Macaca mulatta ABI3BP (ABI family member 3 binding protein)

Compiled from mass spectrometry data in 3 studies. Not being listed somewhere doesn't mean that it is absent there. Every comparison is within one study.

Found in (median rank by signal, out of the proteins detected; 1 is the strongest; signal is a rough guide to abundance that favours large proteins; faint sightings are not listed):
- facial skin [rank 270 of 3400 (1 study)]
- aortic arch [rank 340 of 4800 (1 study)]
- aqueous humor [rank 82 of 170 (1 study)]
- ileocecum [rank 1100 of 5300 (1 study)]
- thyroid gland [rank 1200 of 5000 (1 study)]
- stomach [rank 1400 of 6600 (1 study)]
- fallopian tube [rank 1600 of 6400 (1 study)]
- lung [rank 1800 of 6200 (1 study)]
- ovary [rank 3000 of 4400 (1 study)]
- kidney [rank 3700 of 5900 (1 study)]

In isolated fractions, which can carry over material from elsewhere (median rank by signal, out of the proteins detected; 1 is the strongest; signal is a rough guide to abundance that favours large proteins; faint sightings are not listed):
- amniotic fluid, depleted of abundant proteins [rank 170 of 1300 (1 study)]

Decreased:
- albumin-depleted amniotic fluid from pregnant rhesus macaques; gestation day 110 vs day 85: 1.8× (n=7)
- albumin-depleted amniotic fluid from pregnant rhesus macaques; gestation day 135 vs day 85: 2.1× (n=7)